== OPG072, Probable FAD-linked sulfhydryl oxidase OPG072 in Vaccinia virus ==

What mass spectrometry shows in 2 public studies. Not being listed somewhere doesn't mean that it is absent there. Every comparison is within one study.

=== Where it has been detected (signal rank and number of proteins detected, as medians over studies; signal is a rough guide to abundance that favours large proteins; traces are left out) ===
HFFF-TERT fibroblasts (Homo sapiens with Vaccinia virus)  rank 2900 of 7200 (1 study)

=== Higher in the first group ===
vaccinia virus 4 h vs 18 h mock [human HFFF-TERT fibroblasts]: 2.3-fold (n=3)
vaccinia virus 6 h vs 18 h mock [human HFFF-TERT fibroblasts]: 6.2-fold (n=3)
vaccinia virus 8 h vs 18 h mock [human HFFF-TERT fibroblasts]: 17-fold (n=3)
vaccinia virus 12 h vs 18 h mock [human HFFF-TERT fibroblasts]: 38-fold (n=3); this study has 2 more such comparisons
vvDD-IL15 vaccinia virus infection vs mock [human PANC-1 pancreatic carcinoma cells]: 4.1-fold (n=4)
vvDD-IL2 vaccinia virus infection vs mock [human PANC-1 pancreatic carcinoma cells]: 4.5-fold (n=4)

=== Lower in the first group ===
MG132 (from 2 h after infection) vs no MG132, in vaccinia virus infection at 12 h [human HFFF-TERT fibroblasts]: 3.1-fold (n=3)